**THS1 (Threonine--tRNA ligase, cytoplasmic) in Saccharomyces cerevisiae**

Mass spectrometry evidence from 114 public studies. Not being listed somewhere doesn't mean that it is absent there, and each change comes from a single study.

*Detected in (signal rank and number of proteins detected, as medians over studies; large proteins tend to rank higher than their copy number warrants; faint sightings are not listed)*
- cultured cells [#210 of 2800 (95 studies, middle half 140 to 280)]
- meiotic cells [#330 of 2600 (1 study)]
- colonies [#360 of 2500 (1 study)]

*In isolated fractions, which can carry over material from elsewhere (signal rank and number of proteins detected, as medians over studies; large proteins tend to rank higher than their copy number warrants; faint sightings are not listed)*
- cultured cells, polysome fraction F2 (disomes) [#81 of 920 (1 study)]
- cultured cells, soluble fraction [#150 of 2200 (4 studies, 110 to 260)]
- cultured cells, chromatin [#220 of 4300 (2 studies, 210 to 230)]
- cultured cells, monosome fraction F1 [#120 of 1000 (1 study)]
- cultured cells, polysome fraction F3 [#110 of 840 (1 study)]
- cultured cells, cytosol [#200 of 2600 (1 study)]
- cultured cells, insoluble fraction [#280 of 3000 (2 studies, 240 to 310)]
- cultured cells, polysome fraction F4 [#140 of 810 (1 study)]
- cultured cells, heavy polysome fraction F5 [#140 of 680 (1 study)]
- cultured cells, vacuoles [#180 of 1200 (3 studies, 150 to 480)]
- cultured cells, ribosomes [#280 of 1900 (1 study)]
- cultured cells, size-exclusion fraction 5 (high molecular weight) [#160 of 610 (1 study)]
- cultured cells, size-exclusion fraction 6 (high molecular weight) [#170 of 580 (1 study)]
- cultured cells, nucleus [#400 of 3400 (2 studies, 240 to 570)]
- cultured cells, 24,000 g pellet [#540 of 3400 (1 study)]
- cultured cells, 12,000 g pellet [#580 of 3600 (1 study)]
- cultured cells, 1,000 g pellet [#630 of 3900 (1 study)]
- cultured cells, 3,000 g pellet [#650 of 3900 (1 study)]
- cultured cells, 6,000 g pellet [#760 of 4000 (1 study)]
- cultured cells, mitochondria [#790 of 3000 (3 studies, 770 to 900)]

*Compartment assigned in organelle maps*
- cytosol [yeast cells]

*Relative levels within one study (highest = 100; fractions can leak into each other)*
- fractions of cultured cells: whole 100, crude membranes 14, carbonate-washed membranes 9, ER membranes, Rtn1 immunoisolation 6
- fractions of cultured cells: cytosol 100, 3,000 g pellet 27, 1,000 g pellet 25, 12,000 g pellet 20, down to 78,000 g pellet 8

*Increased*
- Saccharomyces cerevisiae bioethanol strain Ethanol Red grown in anaerobic glucose-limited chemostats; 12 °C vs 30 °C: 2.8× (n=3)
- Saccharomyces cerevisiae cells; Hsf1 depletion with Msn2/Msn4 deletion vs wild type, at 37 °C for 60 min: 1.7× (n=3)
- Saccharomyces cerevisiae anchor-away strain cells; 42 °C for 30 min vs 25 °C, Hsf1-depleted Msn2/4-deleted cells: 1.6× (n=3)

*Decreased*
- soluble fraction of Saccharomyces cerevisiae cultures; 46 °C for 30 min vs 25 °C: 1.9× (n=3)

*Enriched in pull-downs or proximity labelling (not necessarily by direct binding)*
- FTP affinity purifications from Saccharomyces cerevisiae cells; wild-type uS5-FTP pull-down vs FTP alone: quantified only in uS5 wild type (n=4)
- anti-FLAG pull-downs from Saccharomyces cerevisiae cells; FLAG-tagged Jlp2 pull-down vs HA-tagged Jlp2 control: 28× (n=4)

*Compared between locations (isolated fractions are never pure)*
- high-speed sedimentation fractions of cross-linked lysate of Saccharomyces cerevisiae cells expressing Myc-tagged Tpk3; pellet vs supernatant fraction, unstressed: 11× lower (n=3)
- Saccharomyces cerevisiae cells expressing Elo3 bait grown in SCD complete medium; Elo3-isolated ER membranes vs whole cell lysate: 3.5× lower (n=3)
- Saccharomyces cerevisiae cells expressing Rtn1 bait grown in SCD complete medium; Rtn1-isolated ER membranes vs whole cell lysate: 3.3× lower (n=3)

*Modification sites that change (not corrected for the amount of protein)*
- S195 phosphorylation (P04801): Saccharomyces cerevisiae cells grown in SD medium; 8 days of starvation vs exponential growth, both untreated: 5× higher (n=3)
- S201 phosphorylation (P04801): Saccharomyces cerevisiae BY4741 cells; starvation vs exponential growth: 2.6× higher (n=2)
- S21 phosphorylation (P04801): Saccharomyces cerevisiae wild-type cells grown in synthetic dextrose complete medium; nitrogen starvation vs exponential growth, wild type: 1.5× higher (n=6)